**Sus scrofa HBA – Hemoglobin subunit alpha**

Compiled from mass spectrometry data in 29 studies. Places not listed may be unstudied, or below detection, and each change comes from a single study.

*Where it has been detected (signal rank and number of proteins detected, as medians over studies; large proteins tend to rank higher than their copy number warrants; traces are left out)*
* glomerulus  rank 1 of 1400 (1 study)
* endometrium  rank 2 of 5100 (1 study)
* heart left ventricle  rank 2 of 3500 (1 study)
* right atrium  rank 9 of 5200 (1 study)
* cecum  rank 8 of 3500 (1 study)
* jejunum  rank 6 of 1300 (1 study)
* jejunum (Sus scrofa domesticus with Porcine epidemic diarrhea virus)  rank 6 of 1300 (1 study)
* left ventricle  rank 20 of 5000 (1 study)
* right ventricle  rank 21 of 5000 (1 study)
* liver  rank 17 of 1900 (1 study)
* heart  rank 20 of 2400 (1 study)
* pancreas  rank 37 of 6900 (1 study)
* distal colon  rank 27 of 3200 (1 study)
* duodenum  rank 32 of 3500 (1 study)
* breast  rank 27 of 2200 (1 study)
* left atrium  rank 44 of 5200 (1 study)
* vocal fold  rank 26 of 1600 (1 study)
* retina  rank 9 of 170 (1 study)
* stomach fundus  rank 37 of 2400 (1 study)
* proximal colon  rank 55 of 3500 (1 study)
* blood plasma  rank 35 of 1000 (1 study)
* heart  rank 52 of 1400 (1 study)
* small intestine submucosa  rank 54 of 1300 (1 study)
* blood serum  rank 32 of 320 (1 study)
* stomach pylorus  rank 99 of 3000 (1 study)
* skeletal muscle  rank 52 of 780 (1 study)
* ileum  rank 180 of 3300 (1 study)
* cartilage  rank 23 of 54 (1 study)
* fermented sausage (Sus scrofa with Lactococcus lactis)  rank 200 of 1900 (1 study)
* jejunum  rank 270 of 3500 (1 study)
* articular cartilage  rank 140 of 520 (1 study)
* artery  rank 370 of 2100 (1 study)
* cerebral cortex  rank 550 of 4600 (1 study)
* kidney  rank 520 of 3300 (1 study)
* granulosa cells  rank 700 of 4300 (1 study)
* caudate nucleus  rank 1300 of 5100 (1 study)

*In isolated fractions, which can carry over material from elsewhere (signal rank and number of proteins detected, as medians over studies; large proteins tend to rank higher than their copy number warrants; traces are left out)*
* liver, microsomes  rank 3 of 240 (1 study)
* kidney, cytosol  rank 38 of 1600 (1 study)
* liver, microsomes  rank 39 of 1600 (1 study)
* wound fluid, peptide fraction  rank 6 of 24 (1 study)
* liver, cytosol  rank 50 of 1300 (1 study)
* artery, decellularized extracellular matrix  rank 85 of 2400 (1 study)
* small intestine, extracellular matrix  rank 53 of 700 (1 study)
* small intestine, decellularized extracellular matrix  rank 52 of 320 (1 study)
* stomach, decellularized extracellular matrix  rank 63 of 310 (1 study)
* breast, decellularized extracellular matrix  rank 170 of 1300 (1 study)
* stomach, extracellular matrix  rank 160 of 560 (1 study)

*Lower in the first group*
* postnatal day 28 vs adult [liver microsomes of Göttingen minipigs]: 6.3× (n=4)
* postnatal day 7 vs adult [liver microsomes of Göttingen minipigs]: 2.9× (n=4)
* postnatal day 3 vs adult [liver microsomes of Göttingen minipigs]: 2× (n=4)
* storage at 10 C for 72 hours vs fresh [exudate from pork longissimus lumborum muscle, peptides below 10 kDa]: 2.4× (n=3)
* Duchenne muscular dystrophy model (DMD exon 52 deletion) vs wild type [skeletal muscle (tibialis cranialis) of 3.5-month-old pigs]: 2.2× (n=3)